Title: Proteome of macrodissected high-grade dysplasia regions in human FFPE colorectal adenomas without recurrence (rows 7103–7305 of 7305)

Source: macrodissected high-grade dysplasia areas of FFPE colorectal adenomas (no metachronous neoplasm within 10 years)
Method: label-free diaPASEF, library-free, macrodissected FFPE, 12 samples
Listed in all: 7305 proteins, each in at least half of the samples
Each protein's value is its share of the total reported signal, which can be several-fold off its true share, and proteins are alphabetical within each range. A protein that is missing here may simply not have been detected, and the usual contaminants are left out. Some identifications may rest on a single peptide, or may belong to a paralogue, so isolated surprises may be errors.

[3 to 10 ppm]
Gene name	Accession	Description
ADAMTSL4	Q6UY14	ADAMTS-like protein 4
APBB2	Q92870	Amyloid beta precursor protein binding family B member 2
ATP7B	P35670	Copper-transporting ATPase 2
BICRA	Q9NZM4	BRD4-interacting chromatin-remodeling complex-associated protein
BUD31	P41223	Protein BUD31 homolog
CA3	P07451	Carbonic anhydrase 3
CDCA3	Q99618	Cell division cycle-associated protein 3
CFAP45	Q9UL16	Cilia- and flagella-associated protein 45
CGNL1	Q0VF96	Cingulin-like protein 1
CHCHD10	Q8WYQ3	Coiled-coil-helix-coiled-coil-helix domain-containing protein 10, mitochondrial
CHUK	O15111	Inhibitor of nuclear factor kappa-B kinase subunit alpha
CLDND1	Q9NY35	Claudin domain-containing protein 1
CLK2	P49760	Dual specificity protein kinase CLK2
CNRIP1	Q96F85	CB1 cannabinoid receptor-interacting protein 1
COCH	O43405	Cochlin
COL20A1	Q9P218	Collagen alpha-1(XX) chain
CPLANE1	Q9H799	Ciliogenesis and planar polarity effector 1
CSGALNACT2	Q8N6G5	Chondroitin sulfate N-acetylgalactosaminyltransferase 2
CWC27	Q6UX04	Spliceosome-associated protein CWC27 homolog
DAAM1	Q9Y4D1	Disheveled-associated activator of morphogenesis 1
DAPK1	P53355	Death-associated protein kinase 1
DGCR8	Q8WYQ5	Microprocessor complex subunit DGCR8
DIPK2A	Q8NDZ4	Divergent protein kinase domain 2A
EFNB2	P52799	Ephrin-B2
EIF4EBP3	O60516	Eukaryotic translation initiation factor 4E-binding protein 3
ENTPD8	Q5MY95	Ectonucleoside triphosphate diphosphohydrolase 8
ENTR1	Q96C92	Endosome-associated-trafficking regulator 1
EPB41L5	Q9HCM4	Band 4.1-like protein 5
FAM111B	Q6SJ93	Serine protease FAM111B
FEZ2	Q9UHY8	Fasciculation and elongation protein zeta-2
FGFR4	P22455	Fibroblast growth factor receptor 4
GALNT13	Q8IUC8	Polypeptide N-acetylgalactosaminyltransferase 13
GANC	Q8TET4	Neutral alpha-glucosidase C
GORAB	Q5T7V8	RAB6-interacting golgin
GPATCH1	Q9BRR8	G patch domain-containing protein 1
HAUS4	Q9H6D7	HAUS augmin-like complex subunit 4
HERC1	Q15751	Probable E3 ubiquitin-protein ligase HERC1
HES1	Q14469	Transcription factor HES-1
HMBOX1	Q6NT76	Homeobox-containing protein 1
ICOSLG	O75144	ICOS ligand
IFT20	Q8IY31	Intraflagellar transport protein 20 homolog
IGKV2-40/IGKV2D-40	A0A087WW87	Immunoglobulin kappa variable 2-40
ING4	Q9UNL4	Inhibitor of growth protein 4
IPMK	Q8NFU5	Inositol polyphosphate multikinase
JMY	Q8N9B5	Junction-mediating and -regulatory protein
KANSL1	Q7Z3B3	KAT8 regulatory NSL complex subunit 1
KCTD3	Q9Y597	BTB/POZ domain-containing protein KCTD3
KMT2A	Q03164	Histone-lysine N-methyltransferase 2A
KXD1	Q9BQD3	KxDL motif-containing protein 1
LIPH	Q8WWY8	Lipase member H
LMBR1L/LMBR1	Q6UX01	Protein LMBR1L
LRRC14	Q15048	Leucine-rich repeat-containing protein 14
MLX	Q9UH92	Max-like protein X
MLXIPL	Q9NP71	Carbohydrate-responsive element-binding protein
MME	P08473	Neprilysin
MOB3A	Q96BX8	MOB kinase activator 3A
MRTFA	Q969V6	Myocardin-related transcription factor A
MRTFB	Q9ULH7	Myocardin-related transcription factor B
MTARC1	Q5VT66	Mitochondrial amidoxime-reducing component 1
MTUS1	Q9ULD2	Microtubule-associated tumor suppressor 1
MUS81	Q96NY9	Structure-specific endonuclease subunit MUS81
MUTYH	Q9UIF7	Adenine DNA glycosylase
NBEA	Q8NFP9	Neurobeachin
NEMP1	O14524	Nuclear envelope integral membrane protein 1
NFKBIE	O00221	NF-kappa-B inhibitor epsilon
NSUN3	Q9H649	tRNA (cytosine(34)-C(5))-methyltransferase, mitochondrial
OTUD1	Q5VV17	OTU domain-containing protein 1
OXLD1	Q5BKU9	Oxidoreductase-like domain-containing protein 1
PARVG	Q9HBI0	Gamma-parvin
PDXDC2P	Q6P474	Putative pyridoxal-dependent decarboxylase domain-containing protein 2
PHKA1	P46020	Phosphorylase b kinase regulatory subunit alpha, skeletal muscle isoform
PIP4P2	Q8N4L2	Type 2 phosphatidylinositol 4,5-bisphosphate 4-phosphatase
PLD4	Q96BZ4	5'-3' exonuclease PLD4
PLEKHJ1	Q9NW61	Pleckstrin homology domain-containing family J member 1
PNPLA2	Q96AD5	Patatin-like phospholipase domain-containing protein 2
POT1	Q9NUX5	Protection of telomeres protein 1
PPHLN1	Q8NEY8	Periphilin-1
PRADC1	Q9BSG0	Protease-associated domain-containing protein 1
PRMT3	O60678	Protein arginine N-methyltransferase 3
PROSER3	A0A2R8Y8D9	Proline and serine rich 3
R3HCC1L	Q7Z5L2	Coiled-coil domain-containing protein R3HCC1L
RAD54L2	Q9Y4B4	Helicase ARIP4
RFC1	P35251	Replication factor C subunit 1
RIMOC1	A6NDU8	RAB7A-interacting MON1-CCZ1 complex subunit 1
RNASE6	Q93091	Ribonuclease K6
RNF135	Q8IUD6	E3 ubiquitin-protein ligase RNF135
SATB1	Q01826	DNA-binding protein SATB1
SCAP	Q12770	Sterol regulatory element-binding protein cleavage-activating protein
SEC61G	P60059	Protein transport protein Sec61 subunit gamma
SELENON	Q9NZV5	Selenoprotein N
SLC12A8	A0AV02	Solute carrier family 12 member 8
SLC16A7	O60669	Monocarboxylate transporter 2
SLC25A15	Q9Y619	Mitochondrial ornithine transporter 1
SLC35B3	Q9H1N7	Adenosine 3'-phospho 5'-phosphosulfate transporter 2
SLC43A3	Q8NBI5	Equilibrative nucleobase transporter 1
SNX24	Q9Y343	Sorting nexin-24
SPRY2	O43597	Protein sprouty homolog 2
STEEP1	Q9H5V9	STING ER exit protein
STK17B	O94768	Serine/threonine-protein kinase 17B
SYN3	O14994	Synapsin-3
SYNGR1	O43759	Synaptogyrin-1
TAF3	Q5VWG9	Transcription initiation factor TFIID subunit 3
TATDN3	Q17R31	Deoxyribonuclease TATDN3
TFAP4	Q01664	Transcription factor AP-4
TMCC3	Q9ULS5	Transmembrane and coiled-coil domain protein 3
TMEM222	Q9H0R3	Transmembrane protein 222
TMEM236	Q5W0B7	Transmembrane protein 236
TMOD1	P28289	Tropomodulin-1
TNFAIP8	O95379	Tumor necrosis factor alpha-induced protein 8
TNFAIP8L2	Q6P589	Tumor necrosis factor alpha-induced protein 8-like protein 2
TNFRSF6B	O95407	Tumor necrosis factor receptor superfamily member 6B
TTC28	Q96AY4	Tetratricopeptide repeat protein 28
TUBB4A	P04350	Tubulin beta-4A chain
TUBGCP5	Q96RT8	Gamma-tubulin complex component 5
VPS37A	Q8NEZ2	Vacuolar protein sorting-associated protein 37A
WDFY4	Q6ZS81	WD repeat- and FYVE domain-containing protein 4
WDR62	O43379	WD repeat-containing protein 62
ZDHHC18	Q9NUE0	Palmitoyltransferase ZDHHC18
ZFYVE21	Q9BQ24	Zinc finger FYVE domain-containing protein 21
ZNF384	Q8TF68	Zinc finger protein 384
ZNF414	Q96IQ9	Zinc finger protein 414
ZNF888	P0CJ79	Zinc finger protein 888

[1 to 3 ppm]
Gene	Accession	Protein name
AGTPBP1	Q9UPW5	Cytosolic carboxypeptidase 1
AKR1C2/AKR1C1	P52895	Aldo-keto reductase family 1 member C2
AP4S1	Q9Y587	AP-4 complex subunit sigma-1
ARHGAP44	Q17R89	Rho GTPase-activating protein 44
AS3MT	Q9HBK9	Arsenite methyltransferase
ATG4C	Q96DT6	Cysteine protease ATG4C
C6orf136	Q5SQH8	Uncharacterized protein C6orf136
CADM1	Q9BY67	Cell adhesion molecule 1
CAMLG	P49069	Guided entry of tail-anchored proteins factor CAMLG
CASP9	P55211	Caspase-9
CASZ1	Q86V15	Zinc finger protein castor homolog 1
CCDC126	Q96EE4	Coiled-coil domain-containing protein 126
CD3E	P07766	T-cell surface glycoprotein CD3 epsilon chain
CDK16	Q00536	Cyclin-dependent kinase 16
CHL1	O00533	Neural cell adhesion molecule L1-like protein
CNST	Q6PJW8	Consortin
CSNK1G1	Q9HCP0	Casein kinase I isoform gamma-1
DDX60L	Q5H9U9	Probable ATP-dependent RNA helicase DDX60-like
DTNB	O60941	Dystrobrevin beta
ENPP1	P22413	Ectonucleotide pyrophosphatase/phosphodiesterase family member 1
ENPP3	O14638	Ectonucleotide pyrophosphatase/phosphodiesterase family member 3
FAM210B	Q96KR6	Protein FAM210B, mitochondrial
FAS	P25445	Tumor necrosis factor receptor superfamily member 6
FIG4	Q92562	Polyphosphoinositide phosphatase
GIMAP2	Q9UG22	GTPase IMAP family member 2
GPR15LG	Q6UWK7	Protein GPR15LG
GSDME	O60443	Gasdermin-E
GUCY1A1	Q02108	Guanylate cyclase soluble subunit alpha-1
GXYLT1	Q4G148	Glucoside xylosyltransferase 1
HLA-DMA	P28067	HLA class II histocompatibility antigen, DM alpha chain
IFRD1	O00458	Interferon-related developmental regulator 1
ITM2B	Q9Y287	Integral membrane protein 2B
KDM1B	Q8NB78	Lysine-specific histone demethylase 2
KITLG	P21583	Kit ligand
LPAR2	Q9HBW0	Lysophosphatidic acid receptor 2
LRRC26	Q2I0M4	Leucine-rich repeat-containing protein 26
MAFF	Q9ULX9	Transcription factor MafF
MLH3	Q9UHC1	DNA mismatch repair protein Mlh3
NAV1	Q8NEY1	Neuron navigator 1
NME4	O00746	Nucleoside diphosphate kinase, mitochondrial
NOTCH3	Q9UM47	Neurogenic locus notch homolog protein 3
ORC4	O43929	Origin recognition complex subunit 4
PATZ1	Q9HBE1	POZ-, AT hook-, and zinc finger-containing protein 1
PMP2/FABP4	P02689	Myelin P2 protein
PMS2	P54278	Mismatch repair endonuclease PMS2
POLR1E	Q9GZS1	DNA-directed RNA polymerase I subunit RPA49
PROC	P04070	Vitamin K-dependent protein C
PSTPIP1	O43586	Proline-serine-threonine phosphatase-interacting protein 1
PXK	Q7Z7A4	PX domain-containing protein kinase-like protein
RAPGEF5	A0A590UJR0	Rap guanine nucleotide exchange factor 5
RNASE4	P34096	Ribonuclease 4
SCLT1	Q96NL6	Sodium channel and clathrin linker 1
SDK1	Q7Z5N4	Protein sidekick-1
SERPINE2	P07093	Glia-derived nexin
SH3RF1	Q7Z6J0	E3 ubiquitin-protein ligase SH3RF1
SIPA1L2	Q9P2F8	Signal-induced proliferation-associated 1-like protein 2
SLC2A10	O95528	Solute carrier family 2, facilitated glucose transporter member 10
SLC35A1	P78382	CMP-sialic acid transporter
SLCO2A1	Q92959	Solute carrier organic anion transporter family member 2A1
SMAD9	O15198	Mothers against decapentaplegic homolog 9
SMARCAD1	Q9H4L7	SWI/SNF-related matrix-associated actin-dependent regulator of chromatin subfamily A containing DEAD/H box 1
SMUG1	Q53HV7	Single-strand selective monofunctional uracil DNA glycosylase
SNX21	Q969T3	Sorting nexin-21
STRA6	Q9BX79	Receptor for retinol uptake STRA6
SYDE1	Q6ZW31	Rho GTPase-activating protein SYDE1
TASOR2	Q5VWN6	Protein TASOR 2
TMEM161A	Q9NX61	Transmembrane protein 161A
TMEM94	Q12767	Transmembrane protein 94
TPRG1L	Q5T0D9	Tumor protein p63-regulated gene 1-like protein
TRAF3IP3	Q9Y228	TRAF3-interacting JNK-activating modulator
TRIM44	Q96DX7	Tripartite motif-containing protein 44
TTC33	Q6PID6	Tetratricopeptide repeat protein 33
UGT2A1/UGT2A2	P0DTE4	UDP-glucuronosyltransferase 2A1
ZFAND5	O76080	AN1-type zinc finger protein 5
ZMYND11	Q15326	Zinc finger MYND domain-containing protein 11
ZNF217	O75362	Zinc finger protein 217
ZYG11B	Q9C0D3	Protein zyg-11 homolog B

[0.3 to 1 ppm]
Gene	Accession	Protein name
ALS2CL	Q60I27	ALS2 C-terminal-like protein
AREL1	O15033	Apoptosis-resistant E3 ubiquitin protein ligase 1
IFT81	Q8WYA0	Intraflagellar transport protein 81 homolog

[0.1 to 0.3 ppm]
Symbol	Accession	Name
ZBTB17	Q13105	Zinc finger and BTB domain-containing protein 17